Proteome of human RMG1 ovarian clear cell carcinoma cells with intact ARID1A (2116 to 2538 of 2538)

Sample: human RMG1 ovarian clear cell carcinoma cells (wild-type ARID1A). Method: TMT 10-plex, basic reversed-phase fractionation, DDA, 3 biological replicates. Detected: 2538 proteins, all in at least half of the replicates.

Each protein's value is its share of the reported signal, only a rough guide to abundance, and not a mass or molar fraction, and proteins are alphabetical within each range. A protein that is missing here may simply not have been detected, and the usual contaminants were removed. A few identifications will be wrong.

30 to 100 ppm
  AAMP, Angio-associated migratory cell protein
  ABI2, Abl interactor 2
  ACBD3, Golgi resident protein GCP60
  ADO, 2-aminoethanethiol dioxygenase
  ADSL, Adenylosuccinate lyase
  AGPAT5, 1-acyl-sn-glycerol-3-phosphate acyltransferase epsilon
  AKAP12, A-kinase anchor protein 12
  AKT2, RAC-beta serine/threonine-protein kinase
  ALDH1B1, Aldehyde dehydrogenase X, mitochondrial
  AP1M1, AP-1 complex subunit mu-1
  APPL1, DCC-interacting protein 13-alpha
  ARHGAP17, Rho GTPase-activating protein 17
  ARHGEF28, Rho guanine nucleotide exchange factor 28
  ASNS, Asparagine synthetase [glutamine-hydrolyzing]
  ATG9A, Autophagy-related protein 9A
  ATP5MF, ATP synthase F(0) complex subunit f, mitochondrial
  BRD2/BRD3, Bromodomain-containing protein 2
  BUD23, 18S rRNA (guanine-N(7))-methyltransferase
  C6orf132, Uncharacterized protein C6orf132
  CARMIL1, F-actin-uncapping protein LRRC16A
  CCDC137, Coiled-coil domain-containing protein 137
  CDA, Cytidine deaminase
  CDKN1A, Cyclin-dependent kinase inhibitor 1
  CERT1, Ceramide transfer protein
  CLASP2, CLIP-associating protein 2
  CSNK1D, Casein kinase I isoform delta
  CSTF2T, Cleavage stimulation factor subunit 2 tau variant
  CTPS2, CTP synthase 2
  CXorf38, Uncharacterized protein CXorf38
  CYBRD1, Plasma membrane ascorbate-dependent reductase CYBRD1
  DDX47, Probable ATP-dependent RNA helicase DDX47
  DHX29, ATP-dependent RNA helicase DHX29
  DLG1, Disks large homolog 1
  DMAP1, DNA methyltransferase 1-associated protein 1
  DPP9, Dipeptidyl peptidase 9
  EHMT2, Histone-lysine N-methyltransferase EHMT2
  ELOC, Elongin-C
  EPS15, Epidermal growth factor receptor substrate 15
  ERGIC3, Endoplasmic reticulum-Golgi intermediate compartment protein 3
  ERLEC1, Endoplasmic reticulum lectin 1
  FKBP15, FK506-binding protein 15
  FYCO1, FYVE and coiled-coil domain-containing protein 1
  GADD45GIP1, Large ribosomal subunit protein mL64
  GBP2, Guanylate-binding protein 2
  GCC2, GRIP and coiled-coil domain-containing protein 2
  GET4, Golgi to ER traffic protein 4 homolog
  GLB1, Beta-galactosidase
  GPATCH4, G patch domain-containing protein 4
  GPX8, Probable glutathione peroxidase 8
  HEXIM1, Protein HEXIM1
  HIBCH, 3-hydroxyisobutyryl-CoA hydrolase, mitochondrial
  HNMT, Histamine N-methyltransferase
  HSD17B11, Estradiol 17-beta-dehydrogenase 11
  HSPA12A, Heat shock 70 kDa protein 12A
  KLF16, Krueppel-like factor 16
  LAMA3, Laminin subunit alpha-3
  LARP4, La-related protein 4
  LARP4B, La-related protein 4B
  LSM2, U6 snRNA-associated Sm-like protein LSm2
  MED20, Mediator of RNA polymerase II transcription subunit 20
  MICU1, Calcium uptake protein 1, mitochondrial
  MORF4L1, Mortality factor 4-like protein 1
  MPHOSPH10, U3 small nucleolar ribonucleoprotein protein MPP10
  MRPL1, Large ribosomal subunit protein uL1m
  MRPL4, Large ribosomal subunit protein uL4m
  MRPS33, Small ribosomal subunit protein mS33
  MYBBP1A, Myb-binding protein 1A
  MYEF2, Myelin expression factor 2
  MYO5C, Unconventional myosin-Vc
  NBN, Nibrin
  NCALD/HPCA/HPCAL1, Neurocalcin-delta
  NDUFAF3, NADH dehydrogenase [ubiquinone] 1 alpha subcomplex assembly factor 3
  NDUFB3, NADH dehydrogenase [ubiquinone] 1 beta subcomplex subunit 3
  NDUFB8, NADH dehydrogenase [ubiquinone] 1 beta subcomplex subunit 8, mitochondrial
  NEK9, Serine/threonine-protein kinase Nek9
  NUCB1, Nucleobindin-1
  NXN, Nucleoredoxin
  OGT, UDP-N-acetylglucosamine--peptide N-acetylglucosaminyltransferase 110 kDa subunit
  PAK1IP1, p21-activated protein kinase-interacting protein 1
  PBK, Lymphokine-activated killer T-cell-originated protein kinase
  PDCD10, Programmed cell death protein 10
  PDLIM5, PDZ and LIM domain protein 5
  PIK3C2A, Phosphatidylinositol 4-phosphate 3-kinase C2 domain-containing subunit alpha
  PKP4, Plakophilin-4
  PNPLA6, Patatin-like phospholipase domain-containing protein 6
  POLR2I, DNA-directed RNA polymerase II subunit RPB9
  PPIH, Peptidyl-prolyl cis-trans isomerase H
  PPM1F, Protein phosphatase 1F
  PPP2R5D, Serine/threonine-protein phosphatase 2A 56 kDa regulatory subunit delta isoform
  PPP3CA/PPP3CB, Protein phosphatase 3 catalytic subunit alpha
  PRKAA1/PRKAA2, 5'-AMP-activated protein kinase catalytic subunit alpha-1
  PRKCA, Protein kinase C alpha type
  PTK7, Inactive tyrosine-protein kinase 7
  PTP4A2, Protein tyrosine phosphatase type IVA 2
  QTRT1, Queuine tRNA-ribosyltransferase catalytic subunit 1
  RAP1GDS1, Rap1 GTPase-GDP dissociation stimulator 1
  RBM12, RNA-binding protein 12
  RBM12B, RNA-binding protein 12B
  RBM15, RNA-binding protein 15
  RHOT1, Mitochondrial Rho GTPase 1
  RNF213, E3 ubiquitin-protein ligase RNF213
  RPIA, Ribose-5-phosphate isomerase
  RPRD2, Regulation of nuclear pre-mRNA domain-containing protein 2
  RUNX2, Runt-related transcription factor 2
  SCAF11, Protein SCAF11
  SCO2, Protein SCO2 homolog, mitochondrial
  SFXN4, Sideroflexin-4
  SH3GL1/SH3GL2, Endophilin-A2
  SLC12A4/SLC12A6, Solute carrier family 12 member 4
  SNRPD1, Small nuclear ribonucleoprotein Sm D1
  SRFBP1, Serum response factor-binding protein 1
  SRXN1, Sulfiredoxin-1
  STXBP2, Syntaxin-binding protein 2
  STXBP4, Syntaxin-binding protein 4
  SUN1, SUN domain-containing protein 1
  TGOLN2, Trans-Golgi network integral membrane protein 2
  TMED7, Transmembrane emp24 domain-containing protein 7
  TMEM30A, Cell cycle control protein 50A
  TNKS1BP1, 182 kDa tankyrase-1-binding protein
  TPD52, Tumor protein D52
  TRMT10C, tRNA methyltransferase 10 homolog C
  TRMT2A, tRNA (uracil-5-)-methyltransferase homolog A
  TSG101, Tumor susceptibility gene 101 protein
  URB1, Nucleolar pre-ribosomal-associated protein 1
  YAP1, Transcriptional coactivator YAP1
  YME1L1, ATP-dependent zinc metalloprotease YME1L1
  ZHX2, Zinc fingers and homeoboxes protein 2
  ZMYND8, MYND-type zinc finger-containing chromatin reader ZMYND8

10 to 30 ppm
  ABCD1, ATP-binding cassette sub-family D member 1
  ABCF2, ATP-binding cassette sub-family F member 2
  ACAD10, Acyl-CoA dehydrogenase family member 10
  ACAD8, Isobutyryl-CoA dehydrogenase, mitochondrial
  ACOT7, Cytosolic acyl coenzyme A thioester hydrolase
  ACOT9, Acyl-coenzyme A thioesterase 9, mitochondrial
  ACSF3, Malonate--CoA ligase ACSF3, mitochondrial
  ADPGK, ADP-dependent glucokinase
  AGPAT2, 1-acyl-sn-glycerol-3-phosphate acyltransferase beta
  AIF1L, Allograft inflammatory factor 1-like
  AJUBA, LIM domain-containing protein ajuba
  ALG11, GDP-Man:Man(3)GlcNAc(2)-PP-Dol alpha-1,2-mannosyltransferase
  ALYREF, THO complex subunit 4
  ARHGAP18, Rho GTPase-activating protein 18
  ARHGAP29, Rho GTPase-activating protein 29
  ARHGEF5/ARHGEF35, Rho guanine nucleotide exchange factor 5
  ARID3B, AT-rich interactive domain-containing protein 3B
  ARMCX3, Armadillo repeat-containing X-linked protein 3
  ARPP19, cAMP-regulated phosphoprotein 19
  ATP6V1H, V-type proton ATPase subunit H
  BAIAP2, BAR/IMD domain-containing adapter protein 2
  BCL7A/BCL7B/BCL7C, B-cell CLL/lymphoma 7 protein family member A
  BICD2, Protein bicaudal D homolog 2
  BMS1, Ribosome biogenesis protein BMS1 homolog
  BYSL, Bystin
  C1orf122, Uncharacterized protein C1orf122
  C3, Complement C3
  CACUL1, CDK2-associated and cullin domain-containing protein 1
  CBX6, Chromobox protein homolog 6
  CDC23, Cell division cycle protein 23 homolog
  CFL2, Cofilin-2
  CHMP1B, Charged multivesicular body protein 1b
  CIAO1, Probable cytosolic iron-sulfur protein assembly protein CIAO1
  CKAP2, Cytoskeleton-associated protein 2
  CLCC1, Chloride channel CLIC-like protein 1
  CMSS1, Protein CMSS1
  CMTM6, CKLF-like MARVEL transmembrane domain-containing protein 6
  CNNM3, Metal transporter CNNM3
  CNOT9, CCR4-NOT transcription complex subunit 9
  COPRS, Coordinator of PRMT5 and differentiation stimulator
  COPS3, COP9 signalosome complex subunit 3
  COPS7A, COP9 signalosome complex subunit 7a
  CREB1/ATF1, Cyclic AMP-responsive element-binding protein 1
  CRYM, Ketimine reductase mu-crystallin
  CSDE1, Cold shock domain-containing protein E1
  CSNK1A1, Casein kinase I isoform alpha
  CTR9, RNA polymerase-associated protein CTR9 homolog
  CUL1, Cullin-1
  CUL2, Cullin-2
  CWC15, Spliceosome-associated protein CWC15 homolog
  DARS2, Aspartate--tRNA ligase, mitochondrial
  DBN1, Drebrin
  DCAF13, DDB1- and CUL4-associated factor 13
  DCAKD, Dephospho-CoA kinase domain-containing protein
  DCBLD2, Discoidin, CUB and LCCL domain-containing protein 2
  DCK, Deoxycytidine kinase
  DCTN4, Dynactin subunit 4
  DCTN6, Dynactin subunit 6
  DCTPP1, dCTP pyrophosphatase 1
  DDX51, ATP-dependent RNA helicase DDX51
  DDX55, ATP-dependent RNA helicase DDX55
  DNAJC2, DnaJ homolog subfamily C member 2
  DNPEP, Aspartyl aminopeptidase
  DYNLRB1/DYNLRB2, Dynein light chain roadblock-type 1
  ECHDC2, Enoyl-CoA hydratase domain-containing protein 2, mitochondrial
  ECSIT, Evolutionarily conserved signaling intermediate in Toll pathway, mitochondrial
  EIF2B2, Translation initiation factor eIF2B subunit beta
  ELOA, Elongin-A
  EMC3, ER membrane protein complex subunit 3
  EML3, Echinoderm microtubule-associated protein-like 3
  ENDOD1, Endonuclease domain-containing 1 protein
  EP300, Histone acetyltransferase p300
  EP400, E1A-binding protein p400
  EPS15L1, Epidermal growth factor receptor substrate 15-like 1
  ERBB2, Receptor tyrosine-protein kinase erbB-2
  ERC1/ERC2, ELKS/Rab6-interacting/CAST family member 1
  ERCC2, General transcription and DNA repair factor IIH helicase subunit XPD
  ERN1, Serine/threonine-protein kinase/endoribonuclease IRE1
  ESF1, ESF1 homolog
  EXD2, Exonuclease 3'-5' domain-containing protein 2
  EXOSC1, Exosome complex component CSL4
  EXOSC8, Exosome complex component RRP43
  FAF2, FAS-associated factor 2
  FAM83H, Protein FAM83H
  FOXRED1, FAD-dependent oxidoreductase domain-containing protein 1
  FTSJ1, tRNA (cytidine(32)/guanosine(34)-2'-O)-methyltransferase
  GALNT3, Polypeptide N-acetylgalactosaminyltransferase 3
  GATC, Glutamyl-tRNA(Gln) amidotransferase subunit C, mitochondrial
  GBE1, 1,4-alpha-glucan-branching enzyme
  GDPD1, Lysophospholipase D GDPD1
  GEMIN5, Gem-associated protein 5
  GFUS, GDP-L-fucose synthase
  GGA2, ADP-ribosylation factor-binding protein GGA2
  GLA, Alpha-galactosidase A
  GNB2/GNB4, Guanine nucleotide-binding protein G(I)/G(S)/G(T) subunit beta-2
  GNL1, Guanine nucleotide-binding protein-like 1
  GOPC, Golgi-associated PDZ and coiled-coil motif-containing protein
  GPAA1, GPI-anchor transamidase component GPAA1
  GRIPAP1, GRIP1-associated protein 1
  GTF3C3, General transcription factor 3C polypeptide 3
  HBS1L, HBS1-like protein
  HDAC2, Histone deacetylase 2
  HGS, Hepatocyte growth factor-regulated tyrosine kinase substrate
  HOOK2, Protein Hook homolog 2
  IGFBP7, Insulin-like growth factor-binding protein 7
  IRF2BP2, Interferon regulatory factor 2-binding protein 2
  IRF3, Interferon regulatory factor 3
  KDM1A, Lysine-specific histone demethylase 1A
  KDM2A, Lysine-specific demethylase 2A
  KIAA2013, Uncharacterized protein KIAA2013
  KIF13B, Kinesin-like protein KIF13B
  KIF21A, Kinesin-like protein KIF21A
  KIFC1, Kinesin-like protein KIFC1
  KLC1, Kinesin light chain 1
  KLC3, Kinesin light chain 3
  KNOP1, Lysine-rich nucleolar protein 1
  LARP1, La-related protein 1
  LEMD3, Inner nuclear membrane protein Man1
  LMF2, Lipase maturation factor 2
  MAN1A2, Mannosyl-oligosaccharide 1,2-alpha-mannosidase IB
  MAP4K3, Mitogen-activated protein kinase kinase kinase kinase 3
  MAP7D1, MAP7 domain-containing protein 1
  MAPRE3, Microtubule-associated protein RP/EB family member 3
  MED17, Mediator of RNA polymerase II transcription subunit 17
  MFHAS1, Malignant fibrous histiocytoma-amplified sequence 1
  MIA2, Melanoma inhibitory activity protein 2
  MLLT1, Protein ENL
  MRC2, C-type mannose receptor 2
  MRPL20, Large ribosomal subunit protein bL20m
  MRPL24, Large ribosomal subunit protein uL24m
  MRPL34, Large ribosomal subunit protein bL34m
  MRPL38, Large ribosomal subunit protein mL38
  MRPS11, Small ribosomal subunit protein uS11m
  MRPS7, Small ribosomal subunit protein uS7m
  MYADM, Myeloid-associated differentiation marker
  MYO1E, Unconventional myosin-Ie
  MYO9B, Unconventional myosin-IXb
  NACC1, Nucleus accumbens-associated protein 1
  NAE1, NEDD8-activating enzyme E1 regulatory subunit
  NCBP2, Nuclear cap-binding protein subunit 2
  NDC1, Nucleoporin NDC1
  NDUFA9, NADH dehydrogenase [ubiquinone] 1 alpha subcomplex subunit 9, mitochondrial
  NECTIN2, Nectin-2
  NELFA, Negative elongation factor A
  NEMF, Ribosome quality control complex subunit NEMF
  NF2, Merlin
  NFU1, NFU1 iron-sulfur cluster scaffold homolog, mitochondrial
  NHSL3, NHS-like protein 3
  NIT1, Deaminated glutathione amidase
  NOL10, Nucleolar protein 10
  NQO1, NAD(P)H dehydrogenase [quinone] 1
  NRM, Nurim
  NSA2, Ribosome biogenesis protein NSA2 homolog
  NUBP2, Cytosolic Fe-S cluster assembly factor NUBP2
  NUFIP2, FMR1-interacting protein NUFIP2
  NUP43, Nucleoporin Nup43
  NXF1, Nuclear RNA export factor 1
  ORMDL1/ORMDL2, ORM1-like protein 1
  OSBPL3, Oxysterol-binding protein-related protein 3
  OSBPL8, Oxysterol-binding protein-related protein 8
  OTUD4, OTU domain-containing protein 4
  OXSR1, Serine/threonine-protein kinase OSR1
  PACS1, Phosphofurin acidic cluster sorting protein 1
  PACSIN3, Protein kinase C and casein kinase substrate in neurons protein 3
  PARP4, Protein mono-ADP-ribosyltransferase PARP4
  PELP1, Proline-, glutamic acid- and leucine-rich protein 1
  PHF8/PHF2, Histone lysine demethylase PHF8
  PHIP, PH-interacting protein
  PICALM, Phosphatidylinositol-binding clathrin assembly protein
  PISD, Phosphatidylserine decarboxylase proenzyme, mitochondrial
  PKD2, Polycystin-2
  PLEKHA5, Pleckstrin homology domain-containing family A member 5
  PLRG1, Pleiotropic regulator 1
  PM20D2, Xaa-Arg dipeptidase
  POLR1A, DNA-directed RNA polymerase I subunit RPA1
  PPFIBP2/PPFIBP1, Liprin-beta-2
  PPIE, Peptidyl-prolyl cis-trans isomerase E
  PPP1CC, Serine/threonine-protein phosphatase PP1-gamma catalytic subunit
  PPP1R14B, Protein phosphatase 1 regulatory subunit 14B
  PPP6C, Serine/threonine-protein phosphatase 6 catalytic subunit
  PRPF38B, Pre-mRNA-splicing factor 38B
  PSME3IP1, PSME3-interacting protein
  PSMF1, Proteasome inhibitor PI31 subunit
  PSTPIP2, Proline-serine-threonine phosphatase-interacting protein 2
  PTDSS2, Phosphatidylserine synthase 2
  PTK2/PTK2B, Focal adhesion kinase 1
  PTRH2, Peptidyl-tRNA hydrolase 2, mitochondrial
  PUM1/PUM2, Pumilio homolog 1
  PUM3, Pumilio homolog 3
  RAB32, Ras-related protein Rab-32
  RABEP2, Rab GTPase-binding effector protein 2
  RABGGTA, Geranylgeranyl transferase type-2 subunit alpha
  RANBP10, Ran-binding protein 10
  RBM7, RNA-binding protein 7
  RECQL, ATP-dependent DNA helicase Q1
  RELA, Transcription factor p65
  RETREG3, Reticulophagy regulator 3
  RFC5, Replication factor C subunit 5
  RHOG, Rho-related GTP-binding protein RhoG
  RHOT2, Mitochondrial Rho GTPase 2
  RNF114, E3 ubiquitin-protein ligase RNF114
  RNF2, E3 ubiquitin-protein ligase RING2
  RNF40, E3 ubiquitin-protein ligase BRE1B
  RO60, RNA-binding protein RO60
  RPA1, Replication protein A 70 kDa DNA-binding subunit
  RRM1, Ribonucleoside-diphosphate reductase large subunit
  RRP8, Ribosomal RNA-processing protein 8
  RTF1, RNA polymerase-associated protein RTF1 homolog
  RTN3, Reticulon-3
  SACM1L, Phosphatidylinositol-3-phosphatase SAC1
  SARG, Specifically androgen-regulated gene protein
  SCO1, Protein SCO1 homolog, mitochondrial
  SEMA7A, Semaphorin-7A
  SH3GLB1, Endophilin-B1
  SHROOM3, Protein Shroom3
  SHTN1, Shootin-1
  SIPA1L3, Signal-induced proliferation-associated 1-like protein 3
  SLC25A15, Mitochondrial ornithine transporter 1
  SMARCA4, SWI/SNF-related matrix-associated actin-dependent regulator of chromatin subfamily A member 4
  SMARCE1, SWI/SNF-related matrix-associated actin-dependent regulator of chromatin subfamily E member 1
  SMC4, Structural maintenance of chromosomes protein 4
  SNAP23, Synaptosomal-associated protein 23
  SNX17, Sorting nexin-17
  SNX6, Sorting nexin-6
  SPTLC1, Serine palmitoyltransferase 1
  SRSF11, Serine/arginine-rich splicing factor 11
  STAU2, Double-stranded RNA-binding protein Staufen homolog 2
  SUPT6H, Transcription elongation factor SPT6
  TAF4, Transcription initiation factor TFIID subunit 4
  TANC2, Protein TANC2
  TBC1D15, TBC1 domain family member 15
  TECR, Very-long-chain enoyl-CoA reductase
  TEX10, Testis-expressed protein 10
  THOC2, THO complex subunit 2
  THOC6, THO complex subunit 6
  TIA1/TIAL1, Cytotoxic granule associated RNA binding protein TIA1
  TIMM29, Mitochondrial import inner membrane translocase subunit Tim29
  TMEM192, Transmembrane protein 192
  TMEM209, Transmembrane protein 209
  TMEM245, Transmembrane protein 245
  TOMM34, Mitochondrial import receptor subunit TOM34
  TOX4/TOX/TOX3, TOX high mobility group box family member 4
  TPBG, Trophoblast glycoprotein
  TPT1, Translationally-controlled tumor protein
  TRIP13, Pachytene checkpoint protein 2 homolog
  TXNL1, Thioredoxin-like protein 1
  UBAC1, Ubiquitin-associated domain-containing protein 1
  UNC119B/UNC119, Protein unc-119 homolog B
  UPF2, Regulator of nonsense transcripts 2
  USP24, Ubiquitin carboxyl-terminal hydrolase 24
  VAC14, Protein VAC14 homolog
  VAMP8, Vesicle-associated membrane protein 8
  VAPA, Vesicle-associated membrane protein-associated protein A
  VASP, Vasodilator-stimulated phosphoprotein
  VAT1, Synaptic vesicle membrane protein VAT-1 homolog
  VPS11, Vacuolar protein sorting-associated protein 11 homolog
  WASF2, Actin-binding protein WASF2
  WDR44, WD repeat-containing protein 44
  WDR46, WD repeat-containing protein 46
  WDR48, WD repeat-containing protein 48
  WIZ, Protein Wiz
  ZC3H14, Zinc finger CCCH domain-containing protein 14
  ZDHHC5, Palmitoyltransferase ZDHHC5
  ZFC3H1, Zinc finger C3H1 domain-containing protein
  ZNF281, Zinc finger protein 281
  ZNF512, Zinc finger protein 512
  ZNF574, Zinc finger protein 574
  ZNF622, Cytoplasmic 60S subunit biogenesis factor ZNF622
  ZNF687, Zinc finger protein 687
  ZNRF2, E3 ubiquitin-protein ligase ZNRF2

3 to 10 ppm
  AFG2A, ATPase family gene 2 protein homolog A
  ALG9, Alpha-1,2-mannosyltransferase ALG9
  COMMD6, COMM domain-containing protein 6
  MAP4K4, Mitogen-activated protein kinase kinase kinase kinase 4
  MFSD8, Major facilitator superfamily domain-containing protein 8
  MLH1, DNA mismatch repair protein Mlh1
  MRPL14, Large ribosomal subunit protein uL14m
  NDUFB9, NADH dehydrogenase [ubiquinone] 1 beta subcomplex subunit 9
  NEDD1, Protein NEDD1
  NIBAN1, Protein Niban 1
  POLE3, DNA polymerase epsilon subunit 3
  PPDPF, Pancreatic progenitor cell differentiation and proliferation factor
  RABL3, Rab-like protein 3
  RPAP1, RNA polymerase II-associated protein 1
  SLC15A4, Solute carrier family 15 member 4
  TIMM10B, Mitochondrial import inner membrane translocase subunit Tim10 B
  UBE2G1, Ubiquitin-conjugating enzyme E2 G1
  USP10, Ubiquitin carboxyl-terminal hydrolase 10
  WAC, WW domain-containing adapter protein with coiled-coil

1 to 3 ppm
  CHAMP1, Chromosome alignment-maintaining phosphoprotein 1
  CSNK2A2, Casein kinase II subunit alpha'
  GPR119, Glucose-dependent insulinotropic receptor
  STAMBP, STAM-binding protein
  TRAF2, TNF receptor-associated factor 2

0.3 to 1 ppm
  TMEM259, Membralin